**trpB Tryptophan synthase beta chain in Helicobacter pylori**

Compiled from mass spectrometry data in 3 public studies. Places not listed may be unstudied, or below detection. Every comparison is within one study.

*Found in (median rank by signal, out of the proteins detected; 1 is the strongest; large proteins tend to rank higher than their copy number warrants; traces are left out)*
cultured cells: rank 560 of 1100 (3 studies, 510 to 1100)

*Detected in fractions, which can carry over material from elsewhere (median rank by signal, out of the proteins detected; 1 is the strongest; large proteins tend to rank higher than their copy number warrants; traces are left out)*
cultured cells, shaving supernatant: rank 220 of 800 (1 study)

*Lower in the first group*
shaving supernatant of live Helicobacter pylori strain J99 cells; trypsin shaving vs no trypsin, 10 min, unfixed cells: 1.8-fold (n=4)
shaving supernatant of live Helicobacter pylori strain J99 cells; trypsin shaving vs no trypsin, 20 min, unfixed cells: 2.2-fold (n=4)
shaving supernatant of live Helicobacter pylori strain J99 cells; trypsin shaving vs no trypsin, 30 min, unfixed cells: 2-fold (n=4)